argH, Argininosuccinate lyase in Zymomonas mobilis

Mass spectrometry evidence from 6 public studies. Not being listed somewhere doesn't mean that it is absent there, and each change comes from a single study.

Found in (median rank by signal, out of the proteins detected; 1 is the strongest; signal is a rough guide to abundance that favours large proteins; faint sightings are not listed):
cultured cells  rank 210 of 1500 (6 studies, 190 to 320)

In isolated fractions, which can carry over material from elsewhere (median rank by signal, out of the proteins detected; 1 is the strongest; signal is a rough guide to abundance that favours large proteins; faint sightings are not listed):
cultured cells, culture medium  rank 280 of 1200 (1 study)

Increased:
Zymomonas mobilis ZM4 cultures grown anaerobically; 100% hydrolysate vs minimal medium: 1.6× (n=3)

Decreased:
extracellular fraction (culture supernatant) of Zymomonas mobilis ZM4 expressing Caulobacter crescentus glycosyl hydrolase GH3; cellobiose-adapted growth vs glucose growth: 1.5× (n=3)
extracellular fraction (culture supernatant) of Zymomonas mobilis ZM4 expressing Caulobacter crescentus glycosyl hydrolase GH3; sucrose-adapted growth vs glucose growth: 2.3× (n=3)